**eptC Phosphoethanolamine transferase EptC, Escherichia coli [P0CB39]**

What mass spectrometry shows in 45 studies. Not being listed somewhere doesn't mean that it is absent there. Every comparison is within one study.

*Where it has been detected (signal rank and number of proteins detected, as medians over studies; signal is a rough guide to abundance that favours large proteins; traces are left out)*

- cultured cells (Escherichia coli with Piromyces finnis) — #210 of 1600 (1 study)
- cultured cells — #780 of 1900 (34 studies, middle half 510 to 1000)
- cultured cells (Escherichia coli with Escherichia virus T7) — #1400 of 2700 (1 study)
- biofilm — #1600 of 2400 (1 study)
- biofilm (Proteus mirabilis with Escherichia coli) — #3300 of 5300 (1 study)
- biofilm (Proteus mirabilis with Escherichia coli with Enterococcus faecalis) — #4000 of 5700 (1 study)

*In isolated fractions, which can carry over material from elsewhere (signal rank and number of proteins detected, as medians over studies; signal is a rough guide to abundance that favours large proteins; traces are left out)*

- cultured cells, membrane vesicles, gradient fraction 4 — #86 of 2000 (1 study)
- cultured cells, membrane vesicles, gradient fraction 5 — #92 of 2000 (1 study)
- cultured cells, membrane vesicles, gradient fraction 6 — #100 of 2000 (1 study)
- cultured cells, membrane vesicles, gradient fraction 3 — #93 of 1600 (1 study)
- cultured cells, membranes — #140 of 2000 (1 study)
- cultured cells, membrane vesicles, gradient fraction 7 — #140 of 2000 (1 study)
- cultured cells, membrane vesicles, gradient fraction 11 — #160 of 1900 (1 study)
- cultured cells, membrane vesicles, gradient fraction 8 — #190 of 2000 (1 study)
- cultured cells, membrane vesicles — #170 of 1500 (1 study)
- cultured cells, protein aggregates — #340 of 2400 (1 study)
- cultured cells, insoluble fraction — #450 of 1900 (1 study)

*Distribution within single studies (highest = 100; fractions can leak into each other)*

- fractions of cultured cells: membrane vesicles, gradient fraction 4 100, membrane vesicles, gradient fraction 3 87, membrane vesicles, gradient fraction 5 84, membrane vesicles, gradient fraction 6 71, down to membrane vesicles 48
- fractions of cultured cells: Tris/Triton X-100-soluble fraction 100, Tris/SDS-soluble fraction 41

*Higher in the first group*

- Escherichia coli W3110 Δrha cells carrying a rhamnose-inducible expression vector, grown in LB; periplasmic hGH production (Hbp signal peptide) vs empty vector: quantified only in Hbp-hGH (n=3)
- Escherichia coli K-12 cells growing in LB; 90 min outgrowth vs stationary phase (0 min): 3.4x (n=2)
- Escherichia coli K-12 MG1655 cells grown in Gutnick minimal medium and nitrogen-starved for 24 h; hfq deletion vs wild type: 1.8x (n=3)
- Escherichia coli K-12 MG1655 cultures; lon E240K suppressor vs rnpA49 parent, both at 40 C: 1.3x (n=2)
- Escherichia coli K-12 MG1655 cultures; 5x rnpA49 amplification vs rnpA49 parent, both at 30 C: 1.4x (n=2)
- Escherichia coli K-12 MG1655 cultures; 5x rnpA49 amplification vs rnpA49 parent, both at 40 C: 2.2x (n=2)
- Escherichia coli clinical isolate 1 cultured to early stationary phase; cystobactamid-resistant mutant vs wild type: 8.6x (n=4)
- Escherichia coli clinical isolate 2 cultured to early stationary phase; cystobactamid-resistant mutant vs wild type: 4.7x (n=4)
- Escherichia coli clinical isolate 3 cultured to early stationary phase; cystobactamid-resistant mutant vs wild type: 2.3x (n=4)
- Escherichia coli BW25113 cells grown anaerobically in LB with nitrate; tusA deletion vs wild type: quantified only in ΔtusA (n=3)
- Escherichia coli K-12 MG1655 cells in late stationary phase LB culture; tsp deletion vs wild type: 2x (n=3)
- human SNU-C5 colorectal cancer cells; EPEC-0 infection (2 h) vs uninfected: 15x (n=2)
- human SNU-C5 colorectal cancer cells; EPEC-1 infection (2 h) vs uninfected: 71x (n=2)
- human SNU-C5 colorectal cancer cells; EPEC-2 infection (2 h) vs uninfected: 54x (n=2)
- human SNU-C5 colorectal cancer cells; EPEC-1 TirAA infection (2 h) vs uninfected: 84x (n=2)

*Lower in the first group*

- soluble fraction of E. coli delta metC cells grown in minimal medium to stationary phase; Resc4 expression vs natural metC expression: 3.2x (n=3)

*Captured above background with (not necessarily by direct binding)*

- TALON pull-downs of membrane extracts from Escherichia coli BL21 cells overexpressing SecYEG; His-tagged SecYEG pull-down vs untagged SecYEG control, without cross-linking: 2.6x (n=4)

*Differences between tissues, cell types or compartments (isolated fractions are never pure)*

- Escherichia coli K-12 MG1655 cells grown in LB to early stationary phase; Tris/Triton X-100-soluble fraction vs Tris-soluble fraction: quantified only in Triton-soluble (n=3)
- Escherichia coli K-12 MG1655 cells grown in LB to early stationary phase; Tris/SDS-soluble fraction vs Tris-soluble fraction: quantified only in SDS-soluble (n=3)